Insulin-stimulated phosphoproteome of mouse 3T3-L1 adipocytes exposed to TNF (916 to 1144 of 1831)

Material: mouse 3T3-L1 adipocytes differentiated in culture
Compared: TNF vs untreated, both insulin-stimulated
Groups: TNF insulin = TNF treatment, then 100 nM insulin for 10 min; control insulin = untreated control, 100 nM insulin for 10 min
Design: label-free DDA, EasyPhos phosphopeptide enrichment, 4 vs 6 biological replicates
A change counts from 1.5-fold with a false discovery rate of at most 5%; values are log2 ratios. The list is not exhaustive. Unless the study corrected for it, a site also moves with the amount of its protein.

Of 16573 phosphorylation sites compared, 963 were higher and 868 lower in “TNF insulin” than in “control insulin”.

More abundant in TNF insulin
Plec S1729 (Plectin) [Q9QXS1]: +1.1, 4/4 agree; Synpo S375 (Synaptopodin) [Q8CC35]: +1.1, 4/4 agree; Dclk1 S352 (Serine/threonine-protein kinase DCLK1) [Q9JLM8]: +1.1, 4/4 agree; Frmd4a S696 (FERM domain-containing protein 4A) [Q8BIE6]: +1.1, 4/4 agree; Fam114a1 S362 (Protein Noxp20) [Q9D281]: +1.1, 4/4 agree; Synpo S838 (Synaptopodin) [Q8CC35]: +1.1, 4/4 agree; Trafd1 S278 (TRAF-type zinc finger domain-containing protein 1) [Q3UDK1]: +1.1, 4/4 agree; Lrrfip2 S18 (Leucine-rich repeat flightless-interacting protein 2) [Q91WK0]: +1.1, 4/4 agree; Etv6 S205 (Transcription factor ETV6) [P97360]: +1.1, 4/4 agree; Arhgap35 T1112 (Rho GTPase-activating protein 35) [Q91YM2]: +1.1, 3/3 agree; Tnks1bp1 S796 (182 kDa tankyrase-1-binding protein) [P58871]: +1.1, 4/4 agree; Arhgef17 S142 (Rho guanine nucleotide exchange factor 17) [Q80U35]: +1.1, 4/4 agree; Hnrnpab S247 (Heterogeneous nuclear ribonucleoprotein A/B) [Q99020]: +1.1, 4/4 agree; Atf7ip S511 (Activating transcription factor 7-interacting protein 1) [Q7TT18]: +1.1, 3/3 agree; Adgra2 S973 (Adhesion G protein-coupled receptor A2) [Q91ZV8]: +1.1, 4/4 agree; Map4k4 S556 (Mitogen-activated protein kinase kinase kinase kinase 4) [P97820]: +1.1, 4/4 agree; Specc1 S133 (Cytospin-B) [Q5SXY1]: +1.1, 4/4 agree; Mdc1 T782 (Mediator of DNA damage checkpoint protein 1) [Q5PSV9]: +1.1, 4/4 agree; Ybx3 S52 (Y-box-binding protein 3) [Q9JKB3]: +1.1, 4/4 agree; Tns1 S1062 (Tensin-1) [E9Q0S6]: +1.1, 4/4 agree; Mrps26 T44 (Small ribosomal subunit protein mS26) [Q80ZS3]: +1.1, 4/4 agree; Mta1 S576 (Metastasis-associated protein MTA1) [Q8K4B0]: +1.1, 4/4 agree; Haus6 S386 (HAUS augmin-like complex, subunit 6) [Q6NV99]: +1.1, 4/4 agree; Hmga1 S44 (High mobility group protein HMG-I/HMG-Y) [P17095]: +1.1, 4/4 agree; Specc1 S847 (Cytospin-B) [Q5SXY1]: +1.1, 4/4 agree; Mybbp1a S1303 (Myb-binding protein 1A) [Q7TPV4]: +1.1, 4/4 agree; Bcl9l S931 (B-cell CLL/lymphoma 9-like protein) [Q67FY2]: +1.1, 4/4 agree; Lpar1 S346 (Lysophosphatidic acid receptor 1) [P61793]: +1.1, 4/4 agree; Lpar1 S347 (Lysophosphatidic acid receptor 1) [P61793]: +1.1, 4/4 agree; Lpar1 T351 (Lysophosphatidic acid receptor 1) [P61793]: +1.1, 4/4 agree.
Acin1 S1326 (Apoptotic chromatin condensation inducer in the nucleus) [Q9JIX8]: +1.1, 4/4 agree; Ptpn12 S670 (Tyrosine-protein phosphatase non-receptor type 12) [P35831]: +1.1, 4/4 agree; Kri1 S142 (Protein KRI1 homolog) [Q8VDQ9]: +1.1, 4/4 agree; Cald1 S141 (Caldesmon 1) [E9QA15]: +1.1, 4/4 agree; Etv6 T31 (Transcription factor ETV6) [P97360]: +1.1, 4/4 agree; Tfpt S255 (TCF3 fusion partner homolog) [Q3U1J1]: +1.1, 4/4 agree; Ahctf1 S1541 (Protein ELYS) [Q8CJF7]: +1.1, 4/4 agree; Ube2z S353 (Ubiquitin-conjugating enzyme E2 Z) [Q3UE37]: +1.1, 3/3 agree; Tfap4 S124 (Activator protein 4) [Q9JIZ5]: +1.1, 4/4 agree; Afap1l2 S645 (Actin filament-associated protein 1-like 2) [Q5DTU0]: +1.1, 4/4 agree; Foxp4 S296 (Forkhead box protein P4) [Q9DBY0]: +1.1, 4/4 agree; Map4 S475 (Microtubule-associated protein 4) [P27546]: +1.0, 4/4 agree; Tns3 S934 (Tensin-3) [Q5SSZ5]: +1.0, 4/4 agree; Rnf113a1 S251 (Ring finger protein 113A1) [Q8R3P8]: +1.0, 3/3 agree; Hnrnpa3 S112 and/or S116 (Heterogeneous nuclear ribonucleoprotein A3) [Q8BG05]: +1.0, 4/4 agree; Phc3 S231 (Polyhomeotic-like protein 3) [Q8CHP6]: +1.0, 3/3 agree; Runx1 S212 (Runt-related transcription factor 1) [Q03347]: +1.0, 4/4 agree; Arhgef17 S822 (Rho guanine nucleotide exchange factor 17) [Q80U35]: +1.0, 4/4 agree; Lrrfip1 S88 (Leucine-rich repeat flightless-interacting protein 1) [Q3UZ39]: +1.0, 4/4 agree; Rhbdf2 S83 (Inactive rhomboid protein 2) [Q80WQ6]: +1.0, 4/4 agree; Fam117b S444 (Protein FAM117B) [Q3U3E2]: +1.0, 4/4 agree; Fam114a1 T186 (Protein Noxp20) [Q9D281]: +1.0, 4/4 agree; Lpar1 S341 (Lysophosphatidic acid receptor 1) [P61793]: +1.0, 4/4 agree; Tnks1bp1 S866 (182 kDa tankyrase-1-binding protein) [P58871]: +1.0, 4/4 agree; Fsaf1 S67 (40S small subunit processome assembly factor 1) [Q8CIL4]: +1.0, 4/4 agree; Irf9 S139 (Interferon regulatory factor 9) [Q61179]: +1.0, 4/4 agree; Mdc1 S168 (Mediator of DNA damage checkpoint protein 1) [Q5PSV9]: +1.0, 4/4 agree; Dab2 S401 (Disabled homolog 2) [P98078]: +1.0, 4/4 agree; Slbp S7 (Histone RNA hairpin-binding protein) [P97440]: +1.0, 4/4 agree; Crybg1 S489 (Crystallin beta-gamma domain containing 1) [A0A0G2JG52]: +1.0, 4/4 agree.
Tbx3 S369 and/or S373 (T-box transcription factor TBX3) [P70324]: +1.0, 4/4 agree; Stx4 S117 (Syntaxin-4) [P70452]: +1.0, 4/4 agree; Tmem119 S180 (Transmembrane protein 119) [Q8R138]: +1.0, 4/4 agree; Arid4b S839 (AT-rich interactive domain-containing protein 4B) [A2CG63]: +1.0, 3/3 agree; Synpo S765 (Synaptopodin) [Q8CC35]: +1.0, 4/4 agree; Chchd3 S29 (MICOS complex subunit Mic19) [Q9CRB9]: +1.0, 4/4 agree; Spen S2134 (Msx2-interacting protein) [Q62504]: +1.0, 4/4 agree; Clip2 T178 (CAP-Gly domain-containing linker protein 2) [Q9Z0H8]: +1.0, 4/4 agree; Npm1 S241 (Nucleophosmin) [Q61937]: +1.0, 4/4 agree; Synm S780 (Synemin) [Q70IV5]: +1.0, 4/4 agree; Ncl S403 (Nucleolin) [P09405]: +1.0, 4/4 agree; Map1a S1606 (Microtubule-associated protein 1A) [Q9QYR6]: +1.0, 4/4 agree; Foxo3 S283 (Forkhead box protein O3) [Q9WVH4]: +1.0, 4/4 agree; Syncrip S249 (Heterogeneous nuclear ribonucleoprotein Q) [Q7TMK9]: +1.0, 4/4 agree; Tnks1bp1 S927 (182 kDa tankyrase-1-binding protein) [P58871]: +1.0, 4/4 agree; Tp53bp1 S763 (TP53-binding protein 1) [P70399]: +1.0, 4/4 agree; Ahnak S5542 (AHNAK nucleoprotein) [E9Q616]: +1.0, 4/4 agree; Dclk1 S358 (Serine/threonine-protein kinase DCLK1) [Q9JLM8]: +1.0, 4/4 agree; Vamp3 S15 (Vesicle-associated membrane protein 3) [P63024]: +1.0, 4/4 agree; Ahnak S5555 (AHNAK nucleoprotein) [E9Q616]: +1.0, 4/4 agree; Clip1 S146 (CAP-Gly domain-containing linker protein 1) [Q922J3]: +1.0, 4/4 agree; Eif4b S504 (Eukaryotic translation initiation factor 4B) [Q8BGD9]: +1.0, 4/4 agree; Erc1 S252 (ELKS/Rab6-interacting/CAST family member 1) [Q99MI1]: +1.0, 3/3 agree; Ahnak S3744 (AHNAK nucleoprotein) [E9Q616]: +1.0, 4/4 agree; Pcm1 S2024 (Pericentriolar material 1 protein) [Q9R0L6]: +1.0, 4/4 agree; Eif2ak2 S32 (Interferon-induced, double-stranded RNA-activated protein kinase) [Q03963]: +1.0, 4/4 agree; Eif4b S459 (Eukaryotic translation initiation factor 4B) [Q8BGD9]: +1.0, 4/4 agree; Elf4 S187 (ETS-related transcription factor Elf-4) [Q9Z2U4]: +1.0, 4/4 agree; Zfp36l2 S127 (mRNA decay activator protein ZFP36L2) [P23949]: +1.0, 4/4 agree; Fam110c S311 (Protein FAM110C) [Q8VE94]: +1.0, 4/4 agree.
Pcm1 S119 (Pericentriolar material 1 protein) [Q9R0L6]: +1.0, 4/4 agree; Eif4b S93 (Eukaryotic translation initiation factor 4B) [Q8BGD9]: +1.0, 4/4 agree; Dbndd2 S117 (Dysbindin domain-containing protein 2) [Q9CRD4]: +1.0, 4/4 agree; Ramac S5 (RNA guanine-N7 methyltransferase activating subunit) [Q9CQY2]: +1.0, 4/4 agree; Ybx3 S2 (Y-box-binding protein 3) [Q9JKB3]: +1.0, 4/4 agree; Aff1 S197 (AF4/FMR2 family member 1) [O88573]: +1.0, 4/4 agree; Map1a S1208 (Microtubule-associated protein 1A) [Q9QYR6]: +1.0, 4/4 agree; Tnks1bp1 S1212 (182 kDa tankyrase-1-binding protein) [P58871]: +1.0, 4/4 agree; Sh3pxd2b S551 (SH3 and PX domain-containing protein 2B) [A2AAY5]: +1.0, 4/4 agree; Arhgap31 S343 (Rho GTPase-activating protein 31) [A6X8Z5]: +1.0, 4/4 agree; Hdgfl2 S603 (Hepatoma-derived growth factor-related protein 2) [Q3UMU9]: +1.0, 4/4 agree; Tbc1d1 S231 (TBC1 domain family member 1) [Q60949]: +1.0, 4/4 agree; Arhgef2 S885 (Rho guanine nucleotide exchange factor 2) [Q60875]: +1.0, 4/4 agree; Ranbp2 S2127 (E3 SUMO-protein ligase RanBP2) [Q9ERU9]: +1.0, 2/2 agree; Pnn S100 (Pinin) [O35691]: +1.0, 4/4 agree; Lpin2 S243 (Phosphatidate phosphatase LPIN2) [Q99PI5]: +1.0, 4/4 agree; Etv6 S185 and/or S194 (Transcription factor ETV6) [P97360]: +1.0, 4/4 agree; Cbx5 Y20 (Chromobox protein homolog 5) [Q61686]: +1.0, 4/4 agree; Apbb1ip S537 (Amyloid beta A4 precursor protein-binding family B member 1-interacting protein) [Q8R5A3]: +1.0, 4/4 agree; Enah S740 (Protein enabled homolog) [Q03173]: +1.0, 4/4 agree; Epb41l3 S804 (Band 4.1-like protein 3) [Q9WV92]: +1.0, 4/4 agree; Sash1 S714 (SAM and SH3 domain-containing protein 1) [P59808]: +1.0, 4/4 agree; Basp1 S173 (Brain acid soluble protein 1) [Q91XV3]: +1.0, 4/4 agree; Snap23 S112 (Synaptosomal-associated protein 23) [O09044]: +1.0, 3/3 agree.

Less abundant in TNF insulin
Gigyf2 S30 (GRB10-interacting GYF protein 2) [Q6Y7W8]: -0.9, 4/4 agree; Nrip1 S808 (Nuclear receptor-interacting protein 1) [Q8CBD1]: -0.9, 4/4 agree; Utrn S3295 (Utrophin) [E9Q6R7]: -0.9, 4/4 agree; Gli2 S1087 (Zinc finger protein GLI2) [Q0VGT2]: -0.9, 4/4 agree; Pfkfb2 S486 (6-phosphofructo-2-kinase/fructose-2,6-bisphosphatase 2) [P70265]: -0.9, 4/4 agree; Camsap2 S836 (Calmodulin-regulated spectrin-associated protein 2) [Q8C1B1]: -0.9, 3/3 agree; Kif1b S1659 (Kinesin-like protein KIF1B) [Q60575]: -0.9, 4/4 agree; Nfatc3 T343 (Nuclear factor of activated T-cells, cytoplasmic 3) [P97305]: -0.9, 4/4 agree; Gigyf2 S26 (GRB10-interacting GYF protein 2) [Q6Y7W8]: -0.9, 4/4 agree; Mapk1 T183 (Mitogen-activated protein kinase 1) [P63085]: -0.9, 4/4 agree; Mapk1 T188 (Mitogen-activated protein kinase 1) [P63085]: -0.9, 4/4 agree; Pom121 S116 (Nuclear envelope pore membrane protein POM 121) [Q8K3Z9]: -0.9, 4/4 agree; Tmem45b S275 (Transmembrane protein 45B) [Q8VCZ2]: -0.9, 4/4 agree; Srsf11 S235 (Serine and arginine-rich splicing factor 11) [E9Q6E5]: -0.9, 4/4 agree; Dgat1 S40 (Diacylglycerol O-acyltransferase 1) [Q9Z2A7]: -0.9, 4/4 agree; Ldhb S11 (L-lactate dehydrogenase B chain) [P16125]: -0.9, 4/4 agree; Smarcc2 S399 (SWI/SNF complex subunit SMARCC2) [Q6PDG5]: -0.9, 3/3 agree; Bckdha S344 (2-oxoisovalerate dehydrogenase subunit alpha, mitochondrial) [P50136]: -0.9, 4/4 agree; Glyr1 S130 (Cytokine-like nuclear factor N-PAC) [Q922P9]: -0.9, 4/4 agree; Prickle1 S592 (Prickle-like protein 1) [Q3U5C7]: -0.9, 2/2 agree; Pik3c2a S261 (Phosphatidylinositol 4-phosphate 3-kinase C2 domain-containing subunit alpha) [Q61194]: -0.9, 4/4 agree; Phka2 S729 (Phosphorylase b kinase regulatory subunit alpha, liver isoform) [Q8BWJ3]: -0.9, 4/4 agree; Acly S455 (ATP-citrate synthase) [Q91V92]: -0.9, 4/4 agree; Huwe1 S3922 and/or T3927 (E3 ubiquitin-protein ligase HUWE1) [Q7TMY8]: -0.9, 4/4 agree; Srrm1 S838 (Serine/arginine repetitive matrix protein 1) [Q52KI8]: -0.9, 4/4 agree; Dennd4c S1221 (DENN domain-containing protein 4C) [A6H8H2]: -0.9, 4/4 agree.
Pom121 S588 (Nuclear envelope pore membrane protein POM 121) [Q8K3Z9]: -0.9, 3/3 agree; Dpm1 S13 (Dolichol-phosphate mannosyltransferase subunit 1) [O70152]: -0.9, 3/3 agree; Srrm2 T1370 (Serine/arginine repetitive matrix protein 2) [Q8BTI8]: -0.9, 4/4 agree; Mtx3 S311 (Metaxin) [D3YTP3]: -0.9, 4/4 agree; Nek9 T333 (Serine/threonine-protein kinase Nek9) [Q8K1R7]: -0.9, 4/4 agree; Irs2 S1163 (Insulin receptor substrate 2) [P81122]: -0.9, 4/4 agree; Wfs1 S9 (Wolframin) [P56695]: -0.9, 4/4 agree; Srrm2 S1798 and/or T1800 (Serine/arginine repetitive matrix protein 2) [Q8BTI8]: -0.9, 4/4 agree; Eps15l1 S695 (Epidermal growth factor receptor substrate 15-like 1) [Q60902]: -0.9, 4/4 agree; Srrm1 S832 (Serine/arginine repetitive matrix protein 1) [Q52KI8]: -0.9, 4/4 agree; Rrn3 S42 (RNA polymerase I-specific transcription initiation factor RRN3) [B2RS91]: -0.9, 4/4 agree; Sik2 S545 (Serine/threonine-protein kinase SIK2) [Q8CFH6]: -0.9, 4/4 agree; Gbf1 S314 (Golgi-specific brefeldin A-resistance guanine nucleotide exchange factor 1) [Q6DFZ1]: -0.9, 4/4 agree; Pc S386 (Pyruvate carboxylase, mitochondrial) [Q05920]: -0.9, 3/3 agree; Mknk2 S446 (MAP kinase-interacting serine/threonine-protein kinase 2) [Q8CDB0]: -0.9, 4/4 agree; Plekhm1 S466 (Pleckstrin homology domain-containing family M member 1) [Q7TSI1]: -0.9, 4/4 agree; Brat1 S685 (Integrator complex assembly factor BRAT1) [Q8C3R1]: -0.9, 4/4 agree; Ppp2r5a S41 (Serine/threonine-protein phosphatase 2A 56 kDa regulatory subunit alpha isoform) [Q6PD03]: -0.9, 4/4 agree; Eepd1 S106 (Endonuclease/exonuclease/phosphatase family domain-containing protein 1) [Q3TGW2]: -0.9, 4/4 agree; Vps13d T1762 (Vacuolar protein sorting 13D) [B1ART2]: -0.9, 4/4 agree; Gys1 S412 (Glycogen [starch] synthase, muscle) [Q9Z1E4]: -0.9, 4/4 agree; Ankib1 S886 (Ankyrin repeat and IBR domain-containing protein 1) [Q6ZPS6]: -0.9, 3/3 agree; Larp1b S184 (La ribonucleoprotein 1B) [F6U5V1]: -0.9, 4/4 agree; Ncbp1 S22 (Nuclear cap-binding protein subunit 1) [Q3UYV9]: -0.9, 4/4 agree; Dab2ip S995 (Disabled homolog 2-interacting protein) [Q3UHC7]: -0.9, 4/4 agree; Irs2 S303 (Insulin receptor substrate 2) [P81122]: -0.9, 4/4 agree.
Prkag2 S143 (5'-AMP-activated protein kinase subunit gamma-2) [Q91WG5]: -0.9, 4/4 agree; Bnip3 T70 (BCL2/adenovirus E1B 19 kDa protein-interacting protein 3) [O55003]: -0.9, 4/4 agree; Mon1a S79 (Vacuolar fusion protein MON1 homolog A) [Q6PDG8]: -0.9, 4/4 agree; Trarg1 S84 (Trafficking regulator of GLUT4 1) [Q8C838]: -0.9, 4/4 agree; Ssbp3 T360 (Single-stranded DNA-binding protein 3) [Q9D032]: -0.9, 4/4 agree; Srrm1 S207 and/or S209 and/or S211 (Serine/arginine repetitive matrix protein 1) [Q52KI8]: -0.9, 4/4 agree; Myh10 S1952 (Myosin-10) [Q61879]: -0.9, 4/4 agree; Mocs2 S23 (Molybdopterin synthase catalytic subunit) [Q9Z223]: -0.9, 4/4 agree; Gys1 S645 (Glycogen [starch] synthase, muscle) [Q9Z1E4]: -0.9, 4/4 agree; Sptbn1 S817 (Spectrin beta chain, non-erythrocytic 1) [Q62261]: -0.9, 4/4 agree; Purg S163 (Purine-rich element-binding protein gamma) [Q8R4E6]: -0.9, 4/4 agree; Eif4ebp1 T81 (Eukaryotic translation initiation factor 4E-binding protein 1) [Q60876]: -0.9, 4/4 agree; Frs2 S155 (Fibroblast growth factor receptor substrate 2) [Q8C180]: -0.9, 4/4 agree; Ranbp3 T165 (Ran-binding protein 3) [Q9CT10]: -0.9, 3/3 agree; Tns1 T1482 (Tensin-1) [E9Q0S6]: -0.9, 3/3 agree; Cnot3 T529 (CCR4-NOT transcription complex subunit 3) [Q8K0V4]: -0.8, 3/3 agree; Pgk1 S203 (Phosphoglycerate kinase 1) [P09411]: -0.8, 4/4 agree; Pex1 S1212 (Peroxisomal ATPase PEX1) [Q5BL07]: -0.8, 4/4 agree; Sos1 S1120 (Son of sevenless homolog 1) [Q62245]: -0.8, 4/4 agree; Acss2 S263 (Acetyl-coenzyme A synthetase, cytoplasmic) [Q9QXG4]: -0.8, 4/4 agree; Trarg1 S85 (Trafficking regulator of GLUT4 1) [Q8C838]: -0.8, 4/4 agree; Dido1 S657 (Death-inducer obliterator 1) [Q8C9B9]: -0.8, 4/4 agree; Prp4k Y849 (Serine/threonine-protein kinase PRP4 homolog) [Q61136]: -0.8, 4/4 agree; Son S2027 and/or S2029 and/or S2031 (Protein SON) [Q9QX47]: -0.8, 4/4 agree; Mtx3 S284 (Metaxin) [D3YTP3]: -0.8, 4/4 agree; Ddi2 S194 (Protein DDI1 homolog 2) [A2ADY9]: -0.8, 4/4 agree.
Acaca S5 (Acetyl-CoA carboxylase 1) [Q5SWU9]: -0.8, 4/4 agree; Prkar2b S112 (cAMP-dependent protein kinase type II-beta regulatory subunit) [P31324]: -0.8, 4/4 agree; Tns1 S509 (Tensin-1) [E9Q0S6]: -0.8, 4/4 agree; Mast3 S1229 (Microtubule-associated serine/threonine-protein kinase 3) [Q3U214]: -0.8, 4/4 agree; Srrm2 S2052 and/or S2054 and/or T2056 (Serine/arginine repetitive matrix protein 2) [Q8BTI8]: -0.8, 4/4 agree; Igf1r Y1167 (Insulin-like growth factor 1 receptor) [Q60751]: -0.8, 4/4 agree; Mb S121 (Myoglobin) [P04247]: -0.8, 4/4 agree; Lpin1 S392 (Phosphatidate phosphatase LPIN1) [Q91ZP3]: -0.8, 3/3 agree; H1-2 S104 (Histone H1.2) [P15864]: -0.8, 4/4 agree; Mindy2 S7 (Ubiquitin carboxyl-terminal hydrolase MINDY-2) [Q6PDI6]: -0.8, 4/4 agree; Parg S297 (Poly(ADP-ribose) glycohydrolase) [O88622]: -0.8, 4/4 agree; Akap9 S3057 and/or T3068 and/or T3069 (A-kinase anchor protein 9) [Q70FJ1]: -0.8, 4/4 agree; Tnk2 T104 (Activated CDC42 kinase 1) [O54967]: -0.8, 3/3 agree; Cpeb4 S252 and/or S255 (Cytoplasmic polyadenylation element-binding protein 4) [Q7TN98]: -0.8, 4/4 agree; Srrm2 S1832 and/or S1834 and/or T1836 (Serine/arginine repetitive matrix protein 2) [Q8BTI8]: -0.8, 4/4 agree; Rreb1 S970 (Ras-responsive element-binding protein 1) [Q3UH06]: -0.8, 4/4 agree; Myo9a S1243 (Unconventional myosin-IXa) [Q8C170]: -0.8, 4/4 agree; Speg S2042 (Striated muscle-specific serine/threonine-protein kinase) [Q62407]: -0.8, 4/4 agree; Srrm2 S503 and/or S505 and/or S507 (Serine/arginine repetitive matrix protein 2) [Q8BTI8]: -0.8, 4/4 agree; Ripk1 S313 (Receptor-interacting serine/threonine-protein kinase 1) [Q60855]: -0.8, 4/4 agree; Irs2 S388 (Insulin receptor substrate 2) [P81122]: -0.8, 4/4 agree; Mff T112 (Mitochondrial fission factor) [Q6PCP5]: -0.8, 4/4 agree; Wdr33 S999 (pre-mRNA 3' end processing protein WDR33) [Q8K4P0]: -0.8, 4/4 agree; Dip2b T70 (Disco-interacting protein 2 homolog B) [Q3UH60]: -0.8, 3/3 agree; Ahctf1 S1092 (Protein ELYS) [Q8CJF7]: -0.8, 4/4 agree; Gys1 S647 (Glycogen [starch] synthase, muscle) [Q9Z1E4]: -0.8, 4/4 agree.
Rsbn1 T793 (Lysine-specific demethylase 9) [Q80T69]: -0.8, 3/3 agree; Prkag2 S196 (5'-AMP-activated protein kinase subunit gamma-2) [Q91WG5]: -0.8, 4/4 agree; Srrm2 S2019 and/or T2021 and/or S2023 (Serine/arginine repetitive matrix protein 2) [Q8BTI8]: -0.8, 4/4 agree; Rbpms2 S18 (RNA-binding protein with multiple splicing 2) [Q8VC52]: -0.8, 4/4 agree; Rps6kb1 S441 and/or T444 (Ribosomal protein S6 kinase beta-1) [Q8BSK8]: -0.8, 4/4 agree; Dlc1 S510 (Rho GTPase-activating protein 7) [Q9R0Z9]: -0.8, 4/4 agree; Tex264 S243 (Testis-expressed protein 264 homolog) [E9Q137]: -0.8, 4/4 agree; Zdhhc5 S296 (Palmitoyltransferase ZDHHC5) [Q8VDZ4]: -0.8, 4/4 agree; Akt2 S126 (RAC-beta serine/threonine-protein kinase) [Q60823]: -0.8, 4/4 agree; Cdkn2aip S124 (CDKN2A-interacting protein) [Q8BI72]: -0.8, 4/4 agree; Psmf1 S189 (Proteasome inhibitor PI31 subunit) [Q8BHL8]: -0.8, 4/4 agree.